Title: Psph (Phosphoserine phosphatase) in Cricetulus griseus

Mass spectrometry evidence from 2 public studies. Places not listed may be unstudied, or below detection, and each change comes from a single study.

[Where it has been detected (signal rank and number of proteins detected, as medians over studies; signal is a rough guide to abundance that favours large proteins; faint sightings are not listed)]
CHO cells: no. 420 of 1100 (1 study)

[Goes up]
concentrated feed (hyperosmolality) vs control medium addition, day 8 [CHO DP-12 cells in fed-batch suspension culture, day 8]: 1.7-fold (n=4)

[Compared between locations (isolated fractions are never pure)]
small extracellular vesicles vs soluble host cell protein, late death phase [Cricetulus griseus CHO-K1 cells]: quantified only in HCP late death (n=2)